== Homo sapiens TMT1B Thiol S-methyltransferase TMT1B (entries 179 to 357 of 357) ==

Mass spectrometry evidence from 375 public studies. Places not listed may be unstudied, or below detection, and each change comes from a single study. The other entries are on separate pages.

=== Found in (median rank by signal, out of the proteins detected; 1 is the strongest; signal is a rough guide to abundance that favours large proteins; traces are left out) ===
prostate cancer cells: no. 4300 of 8400 (2 studies, 4100 to 4500)
low-grade serous ovarian carcinoma cell lines: no. 3500 of 5500 (1 study)
LPS141 cells: no. 4300 of 8200 (1 study)
HEK293T cells (Homo sapiens with Severe acute respiratory syndrome coronavirus 2): no. 3500 of 5200 (1 study)
A549 cells (Homo sapiens with Human adenovirus C serotype 5): no. 3600 of 5600 (1 study)
NCI-H1975 cells: no. 4300 of 7900 (1 study)
NB1 cells: no. 4400 of 8300 (2 studies, 3700 to 5100)
KURAMOCHI cells: no. 3500 of 5100 (1 study)
Flp-In T-REx 293 cells: no. 4500 of 8300 (1 study)
PC-3 cells: no. 4200 of 7200 (6 studies, 950 to 6300)
astrocytes: no. 3700 of 5600 (1 study)
KM12L4a cells: no. 3700 of 5600 (1 study)
hepatic stellate cells: no. 4000 of 6400 (1 study)
SIG-M5 cells: no. 3800 of 5800 (1 study)
A375 cells: no. 3900 of 6000 (7 studies, 1200 to 4700)
A549 cells (Homo sapiens with Influenza B virus): no. 3700 of 5300 (1 study)
embryonic stem cells: no. 4800 of 9000 (1 study)
VL-17A cells: no. 4000 of 6100 (1 study)
metastatic pancreatic ductal adenocarcinoma tumor: no. 4300 of 7000 (1 study)
T47D cells: no. 4300 of 6900 (1 study)
GP2d cells: no. 4100 of 6200 (1 study)
vertebra: no. 4000 of 5700 (1 study)
iPSC-derived retinal pigment epithelium: no. 4700 of 7600 (1 study)
PSN1 cells: no. 5100 of 8900 (1 study)
lung: no. 5400 of 9800 (2 studies, 3900 to 6900)
retinal pigment epithelium: no. 4600 of 7100 (1 study)
induced pluripotent stem cells: no. 5200 of 8800 (4 studies, 4100 to 6700)
embryoid bodies: no. 5400 of 9500 (1 study)
U937 cells: no. 4500 of 6400 (1 study)
KM12C cells: no. 4600 of 6800 (1 study)
QBI-293 cells: no. 4700 of 7000 (1 study)
HEK293 cells: no. 4900 of 7500 (7 studies, 3000 to 6000)
foreskin fibroblasts: no. 5400 of 9000 (1 study)
renal proximal tubular epithelial cells: no. 5200 of 7500 (1 study)
kidney tubular epithelial cells: no. 5800 of 9200 (1 study)
TT cells: no. 5500 of 8100 (1 study)
MIA PaCa-2 cells: no. 5900 of 8600 (1 study)
SK-MEL-28 cells: no. 6600 of 11000 (1 study)
iPSC-derived cardiomyocytes: no. 6700 of 11000 (1 study)
HEK293 Flp-In cells: no. 5900 of 8400 (1 study)
1321N1 cells: no. 6800 of 11000 (1 study)
MDA-MB-468 cells: no. 7500 of 11000 (1 study)

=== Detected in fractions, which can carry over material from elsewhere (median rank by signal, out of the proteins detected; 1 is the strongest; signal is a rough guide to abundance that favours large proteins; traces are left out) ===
THP-1 macrophages, lipid droplets: no. 7 of 1600 (1 study)
SUM159PT cells, lipid droplets: no. 76 of 620 (1 study)
liver, microsomes: no. 240 of 3800 (1 study)
Caco-2 cells, membranes: no. 280 of 2600 (1 study)
HEK293T cells, SEC61b-positive ER membrane vesicles: no. 320 of 1700 (1 study)
liver, RIPA-soluble fraction: no. 440 of 2200 (1 study)
HEK293T cells, REEP5-positive ER membrane vesicles: no. 570 of 3700 (1 study)
liver, RIPA-insoluble fraction: no. 390 of 1600 (1 study)
liver, low-speed pellet: no. 630 of 3600 (1 study)
retinal pigment epithelium, mitochondria-enriched fraction: no. 1100 of 4100 (1 study)
glioblastoma cells, mitochondria-associated membranes: no. 1800 of 7500 (1 study)

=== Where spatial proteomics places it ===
endoplasmic reticulum: Flp-In 293 cells, U2OS cells, HEK293 cells, THP-1 cells, A549 cells

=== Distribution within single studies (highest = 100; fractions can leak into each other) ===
large intestine cancer cell lines 100, biliary tract cancer cell lines 49, kidney cancer cell lines 44, liver cancer cell lines 37, down to pleura cancer cell lines 10
HCC1569 cells 100, HCC1187 cells 31, HCC1937 cells 28, MCF7 cells 28, down to SK-BR-3 cells 20
HCC38 cells 100, MCF7 cells 78, T47D cells 58, CAL-51 cells 51, down to SUM149PT cells 31
hepatocytes 100, Kupffer cells 11, hepatic stellate cells 1
left atrium 100, right atrium 80, left ventricle 15
RKO cells 100, HT-29 cells 82, induced pluripotent stem cells 19
MOLM-13 cells 100, OCI-AML5 cells 25, MM1 cells 23, Mono-Mac-6 cells 12, down to KG-1 cells 1
NALM-16 cells 100, TANOUE cells 89, MHH-CALL-3 cells 53, LC4-1 cells 51, down to MN-60 cells 9
Caco-2 cells membranes 100
PLC/PRF/5 cells 100, HuH-1 cells 50, Hep3B cells 24, Huh7 cells 18, down to SNU-182 cells 1
MCF7 cells 100, SK-MEL-147 cells 72, SK-MEL-2 cells 55, LPS141 cells 28, down to NCI-H1975 cells 26
AsPC-1 cells 100, Panc 10.05 cells 39, SW1990 cells 8, PANC-1 cells 2, down to HPAC cells 1
PLC/PRF/5 cells 100, HuH-1 cells 50, Hep3B cells 25, Huh7 cells 18, down to SNU-182 cells 1
GIN31 cells 100, GIN28 cells 58
terminal ileum 100, proximal colon 38
fractions of HEK293T cells: REEP5-positive ER membrane vesicles 100, microsomes 19, whole 13
fractions of HEK293T cells: SEC61b-positive ER membrane vesicles 100, microsomes 20, whole 10

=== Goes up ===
embryoid body differentiation vs undifferentiated stem cells [embryoid bodies differentiated from human HS980 embryonic stem cells vs human HS980 embryonic stem cells]: 1.7x (n=3)
neoplastic parenchyma vs histologically healthy acinar parenchyma [microdissected parenchymal regions of pancreas from pancreatic ductal adenocarcinoma patients]: 2.1x (n=9)
YRDC knockdown vs control knockdown, both in high threonine medium [human GSC456 glioblastoma stem cells]: 2.3x (n=4)
gefitinib-resistant HCC827/GR vs parental HCC827 [human HCC827 lung adenocarcinoma cells]: 4.3x (n=3)
chronic heat stress 39 °C for 4 days vs 37 °C, wild type [human HEK293T cells]: 1.5x (n=3)
PNPLA3-I148M vs wild-type PNPLA3 [human Hep3B hepatoma cells with endogenous PNPLA3 (HiBiT-tagged)]: 1.4x (n=8)
induced hepatocytes vs iPSCs, both control [induced hepatocytes differentiated from human iPSCs in culture vs human induced pluripotent stem cells]: 2.5x (n=5)
day 14 of neuronal differentiation vs undifferentiated iPSCs [human KOLF2.1J iPSCs differentiated into neurons in culture]: 1.8x (n=5)
day 21 of neuronal differentiation vs undifferentiated iPSCs [human KOLF2.1J iPSCs differentiated into neurons in culture]: 1.6x (n=5)
day 4 of differentiation vs day 0 iPSCs [human Ff-I01 iPSCs differentiated into hepatocyte-like cells in 2D culture]: 1.8x (n=2)
day 7 of differentiation vs day 0 iPSCs [human Ff-I01 iPSCs differentiated into hepatocyte-like cells in 2D culture]: 1.6x (n=3)
day 9 of differentiation vs day 0 iPSCs [human Ff-I01 iPSCs differentiated into hepatocyte-like cells in 2D culture]: 2.2x (n=3)
day 11 of differentiation vs day 0 iPSCs [human Ff-I01 iPSCs differentiated into hepatocyte-like cells in 2D culture]: 4.9x (n=3); this study has 3 more such comparisons
palbociclib (7 days) vs DMSO, in serum-containing medium [human MDA-MB-231 breast cancer cells]: 1.8x (n=2)
palbociclib (7 days) vs DMSO, serum-free medium for the last 24 h [human MDA-MB-231 breast cancer cells]: 1.4x (n=3)
DOT1L inhibitor plus EZH2 inhibitor vs DMSO [human OCI-Ly18 diffuse large B cell lymphoma cells]: 2.4x (n=4)
DOT1L inhibitor vs DMSO [human OCI-Ly8 diffuse large B cell lymphoma cells]: 1.6x (n=4)
500 nM brequinar (7 days) vs DMSO [human PaTu-8902 pancreatic cancer cells]: 2.2x (n=3)
5 uM brequinar (7 days) vs DMSO [human PaTu-8902 pancreatic cancer cells]: 1.8x (n=3)
compound T (48 h) vs DMSO [human PC3 cells]: 1.5x (n=3)
doxycycline-induced EWSR1-FLI1 knockdown vs untreated [human POE Ewing sarcoma cells with doxycycline-inducible EWSR1-FLI1 shRNA]: 1.8x (n=3)
signet ring carcinoma cells vs non-cancerous epithelial cells [laser-microdissected cells from formalin-fixed prostate tissue of a patient with signet ring cell carcinoma]: quantified only in signet ring cells (n=3)
day 18 vs day 0 of neuronal induction, 2D culture [human ReNcell neural stem cells differentiated into neurons]: 4.8x (n=2)
day 8 vs day 0 of neuronal induction, 3D culture [human ReNcell neural stem cells differentiated into neurons]: 2.2x (n=2)
day 18 vs day 0 of neuronal induction, 3D culture [human ReNcell neural stem cells differentiated into neurons]: 3.5x (n=2)
doxycycline-induced EWSR1-FLI1 knockdown vs untreated [human SK-ES-1 Ewing sarcoma cells with doxycycline-inducible EWSR1-FLI1 shRNA]: 1.5x (n=3)
oxaliplatin vs untreated, both with scramble siRNA [human SW620 colorectal cancer cells]: 2.9x (n=3)
SW620 vs SW480 cells [human SW620 colorectal adenocarcinoma cells vs human SW480 colorectal adenocarcinoma cells]: 1.9x (n=3)
PMA-differentiated M0 macrophages vs undifferentiated THP-1 monocytes [PMA-differentiated human THP-1 macrophages vs human THP-1 cells]: 2x (n=3)
Nutlin-3a (24 h) vs DMSO, in parental cells [human U2OS osteosarcoma cells]: 1.9x (n=10)
Nutlin-3a (24 h) vs DMSO, in RFX7 knock-out cells [human U2OS osteosarcoma cells]: 1.6x (n=10)
DON vs untreated [human U937 promonocytic cells]: 1.3x (n=3)

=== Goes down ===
BRAF-inhibitor-resistant A375R vs parental A375, both DMSO-treated [BRAF-inhibitor-resistant human A375R melanoma cells selected with PLX4032 vs human A375 melanoma cells]: 1.7x (n=4)
PRDX6 knockdown vs control siRNA [human A549 lung carcinoma cells]: 2.7x (n=3)
term vs second trimester gestation [extracellular vesicles isolated from human amniotic fluid]: quantified only in Second trimester (n=6)
Crohn's disease affected area vs control [ascending colon biopsies from pediatric patients]: 3x (n=32)
ulcerative colitis affected area vs control [ascending colon biopsies from pediatric patients]: 3.9x (n=30)
ancestral SARS-CoV-2 (7 days) vs UV-inactivated ancestral virus [human Calu-3 lung adenocarcinoma cells]: 1.4x (n=3)
ancestral SARS-CoV-2 (7 days) vs not infected [human Calu-3 lung adenocarcinoma cells]: 1.4x (n=3)
alpha variant SARS-CoV-2 (7 days) vs not infected [human Calu-3 lung adenocarcinoma cells]: 1.7x (n=3)
interferon gamma (600 ng/ml, 48 h) vs DMSO vehicle control [colorectal cancer patient-derived organoid cells expanded in culture]: 1.3x (n=3)
Torin vs DMSO [cultured human cells (FamC set)]: 1.4x (n=4)
COX6B1 knockout vs wild type [human HEK293 cells]: quantified only in Wild type (n=3)
ATPAF1, ATPAF2 and FMC1 triple knockout vs wild type [mitoplasts from human HEK293 cells]: 1.6x (n=2)
Ngn2-induced neurons (18 days) vs hiPSCs [human hiPSC-derived Ngn2-induced neurons vs human hiPSCs]: quantified only in hiPSC (n=2)
day 7 of neuronal induction vs undifferentiated iPSCs [human iPSC-derived cells carrying doxycycline-inducible NGN2, cultured feeder-free]: quantified only in iPSC (n=3)
day 14 of neuronal induction vs undifferentiated iPSCs [human iPSC-derived cells carrying doxycycline-inducible NGN2, cultured feeder-free]: quantified only in iPSC (n=3)
day 28 of neuronal differentiation vs undifferentiated iPSCs [human KOLF2.1J iPSCs differentiated into neurons in culture]: quantified only in day 0 (n=5)
basal-out suspension culture vs Matrigel culture, both in differentiation medium for 6 days [human jejunal enteroids derived from adult stem cells]: 2.1x (n=4)
chromophobe renal cell carcinoma tumour vs adjacent healthy kidney tissue [adjacent non-tumour kidney tissue from patients with chromophobe renal cell carcinoma]: quantified only in healthy kidney (n=10)
hepatocellular carcinoma tumor vs adjacent non-tumor tissue [liver tissue from patients with hepatocellular carcinoma]: 2.7x (n=124)
hepatocellular carcinoma tumor vs matched adjacent non-tumor tissue [liver tissue of hepatocellular carcinoma patients]: 2.5x (n=8)
severe alcohol-related hepatitis vs alcohol-related cirrhosis [RIPA-insoluble protein fraction of human liver tissue]: 1.9x (n=11)
CL1-5 cell line vs CL1-0 cell line [membrane proteins from human lung adenocarcinoma cell lines]: quantified only in CL1-0 (n=3)
squamous cell carcinoma vs adenocarcinoma [early-stage non-small cell lung cancer tumours]: 1.7x (n=32)
large cell neuroendocrine carcinoma vs adenocarcinoma [early-stage non-small cell lung cancer tumours]: 1.8x (n=10)
long-term estrogen-deprived (LTED) vs parental, both serum-starved and unstimulated [human MCF7 breast cancer cells]: 2x (n=3)
tamoxifen-resistant (TAMR) vs parental, both serum-starved and unstimulated [human MCF7 breast cancer cells]: 2x (n=3)
long-term estrogen-deprived (LTED) cells in their own estrogen-free medium vs parental cells in normal medium [human MCF7 breast cancer cells]: 2.5x (n=3)
tamoxifen-resistant (TAMR) cells with 4-hydroxytamoxifen vs parental cells in normal medium [human MCF7 breast cancer cells]: 3.1x (n=3)
long-term estrogen deprivation vs parental regular medium [human MCF7 breast cancer cells]: 1.9x (n=3)
IGF1 supplementation vs none, day 5 of differentiation [primary human myotubes differentiated in culture from skeletal muscle myoblasts in serum-free medium]: 2.2x (n=4)
48 h after enzymatic dissociation vs undissociated monolayer [human induced pluripotent stem cell-derived retinal pigment epithelium monolayers]: 1.6x (n=3)
10 µM TBBPA vs DMSO (4 days) [in vitro differentiated human SGBS adipocytes]: 2.2x (n=4)
10 µM TCBPA vs DMSO (4 days) [in vitro differentiated human SGBS adipocytes]: 2.3x (n=4)
rosiglitazone vs DMSO (8 days) [in vitro differentiated human SGBS adipocytes]: 2.1x (n=3)
10 µM TBBPA vs DMSO (8 days) [in vitro differentiated human SGBS adipocytes]: 3.2x (n=4)
10 µM TCBPA vs DMSO (8 days) [in vitro differentiated human SGBS adipocytes]: 2.1x (n=4)

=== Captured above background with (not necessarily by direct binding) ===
3xFLAG-AMBRA1 pull-down vs 3xFLAG alone, both with pevonedistat [anti-FLAG pull-downs from human BT-12 atypical teratoid rhabdoid tumor cells]: 2.3x (n=5)
3xFLAG-AMBRA1 pull-down vs 3xFLAG alone [anti-FLAG pull-downs from human BT-16 atypical teratoid rhabdoid tumor cells]: quantified only in BT16 AMBRA1 (n=5)
AMANZI G RNA pull-down vs sense control RNA pull-down [RNA pull-downs from nuclear extract of human cultured cells]: 2.6x (n=3)
NDUFA9 pull-down vs mitochondrial-targeted control, empty vector, DMSO [streptavidin pull-downs of mitochondrial fractions from human cultured cells expressing TurboID (BF) fusions]: 2x (n=3)
x-alk-IAA probe with UV vs without UV [neutravidin pull-downs of clicked probe-labeled proteins from human epithelial cancer cells]: quantified only in x-alk-IAA UV (n=4)
APEX2-ULK1 vs APEX2 alone, both with FIP200 siRNA [APEX2 proximity-labelling streptavidin pull-downs from human HEK293 Flp-In T-REx cells]: 3x (n=3)
TwinStrep-AMPK alpha1 pull-down vs vector control pull-down [Strep affinity pull-downs from human HEK293T cells]: 6.1x (n=3)
ZDHHC15(Y184G) vs wild-type ZDHHC15, both labelled with 20-cPr probe [probe-labelled, click-enriched proteins from human HEK293T cells overexpressing ZDHHC15]: quantified only in Y184G mutant (n=4)
ZDHHC20(Y181G) vs wild-type ZDHHC20, both labelled with 18-Bz probe [probe-labelled, click-enriched proteins from human HEK293T cells overexpressing ZDHHC20]: quantified only in Y181G mutant (n=4)
with hydroxylamine vs without hydroxylamine [acyl-biotin exchange pull-downs from human HEK293T cells]: quantified only in with hydroxylamine (n=2)
alk-16 labelling vs DMSO, both hydroxylamine eluted [click chemistry streptavidin pull-downs (hydroxylamine eluted) from human HEK293T cells]: quantified only in alk-16 (n=3)
GPER1-APEX2 proximity labelling vs APEX2-NES control [streptavidin pull-downs of biotinylated proteins from human HEK293T cells transiently expressing APEX2 fusion proteins]: 2.7x (n=3)
GPER1-APEX2 with estradiol vs APEX2-NES control [streptavidin pull-downs of biotinylated proteins from human HEK293T cells transiently expressing APEX2 fusion proteins]: 3.3x (n=3)
ER-tag anti-HA IP vs control-tag IP [human HEK293T cells expressing EMC3-mScarlet epitope-tag constructs]: quantified only in ER IP (n=3)
AFG3L2 E408Q-His pull-down vs cells without His-tagged bait [anti-His pull-downs from human HEK293T Flp-In T-REx cells after DSP cross-linking and digitonin lysis]: 4.2x (n=4)
POU5F1B-HA pull-down vs GFP control [anti-HA pull-downs from human HT29 colorectal cancer cells with doxycycline-induced transgene]: 2x (n=3)
ATG7(2) pull-down vs empty vector pull-down [anti-FLAG pull-downs from human Huh7 cells]: 2x (n=3)
673A-Ald probe pull-down vs DMSO no-probe control [streptavidin pull-downs from human cells with doxycycline-induced NRAS Q61R expression after 14 days of senescence induction]: 4.9x (n=4)
673A-MA probe pull-down vs DMSO no-probe control [streptavidin pull-downs from human cells with doxycycline-induced NRAS Q61R expression after 14 days of senescence induction]: 6.4x (n=4)
TurboID-TRIM52 pull-down vs TurboID-EGFP pull-down, both untreated [streptavidin pull-downs of biotinylated proteins from human RKO cells expressing TurboID-TRIM52 vs streptavidin pull-downs of biotinylated proteins from human RKO cells expressing TurboID-EGFP]: 2.8x (n=3)
APEX2-ULK1 wild type vs APEX2 alone, both tethered to mitochondria [APEX2 proximity-labelling streptavidin pull-downs from human U2OS Flp-In T-REx cells expressing mitochondria-anchored FRB-FIS1]: 4.7x (n=3)
APEX2-ULK1-K46I vs APEX2 alone, both tethered to mitochondria [APEX2 proximity-labelling streptavidin pull-downs from human U2OS Flp-In T-REx cells expressing mitochondria-anchored FRB-FIS1]: 5x (n=3)
surface-biotinylated capture vs control capture, hypoxia [streptavidin pull-downs from human U87MG glioma cells]: quantified only in Surface hypoxia (n=3)
endocytosed biotinylated capture vs control capture, hypoxia [streptavidin pull-downs from human U87MG glioma cells]: quantified only in Endocytosed hypoxia (n=3)

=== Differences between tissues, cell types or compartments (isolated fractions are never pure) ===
late vs early endosomes, infected without amphotericin B [Homo sapiens A549 cells]: 1.7x higher (n=3)
HCT116 vs HCT15 cells, both with BSA vehicle [Homo sapiens]: 1.5x lower (n=6)
microsomes vs cell lysate [human HEK293T cells expressing cleavable epitope-tagged REEP5]: 1.4x higher (n=3)
microsomes vs cell lysate [human HEK293T cells expressing cleavable epitope-tagged SEC61b]: 1.8x higher (n=3)
hepatic stellate cells vs hepatocytes [Homo sapiens]: 90x lower (n=3)
HepG2 cells vs PH5CH hepatocytes [Homo sapiens]: 14x higher (n=3)
HT-29 cells vs iPSCs [Homo sapiens]: 4.3x higher (n=3)
left atrium vs left ventricle [human heart tissue biopsies from patients undergoing mitral valve surgery]: 6.8x higher (n=3)
CD44-negative GLAST-negative oligodendrocyte-like cells vs CD44-positive GLAST-positive astrocyte-like cells [sorted cells of the IDH1-mutant astrocytoma-derived line LGG275 after growth factor withdrawal]: 5.2x lower (n=3)
liver sinusoidal endothelial cells vs hepatocytes [Homo sapiens]: quantified only in Hepatocytes (n=3)
ductal organoids vs exocrine tissue [Homo sapiens]: 4.9x higher (n=2)
islets vs exocrine tissue, non-pregnant [Homo sapiens]: 3.3x lower (n=6)
RKO cells vs iPSCs [Homo sapiens]: 5.2x higher (n=3)

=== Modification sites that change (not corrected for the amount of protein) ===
K105 GlyGly(K) remnant of ubiquitin and ISG15 conjugation (Q6UX53): ISG15 knockdown vs control [lipid droplets isolated from oleic acid-treated, Mycobacterium tuberculosis-infected human THP-1 macrophages]: quantified only in ISG15 knockdown (n=3)
K155 GlyGly(K) remnant of ubiquitin and ISG15 conjugation (Q6UX53): ISG15 knockdown vs control [lipid droplets isolated from oleic acid-treated, Mycobacterium tuberculosis-infected human THP-1 macrophages]: 2.8x higher (n=3)
K241 GlyGly(K) remnant of ubiquitin and ISG15 conjugation (Q6UX53): ISG15 knockdown vs control [lipid droplets isolated from oleic acid-treated, Mycobacterium tuberculosis-infected human THP-1 macrophages]: 5.4x higher (n=3)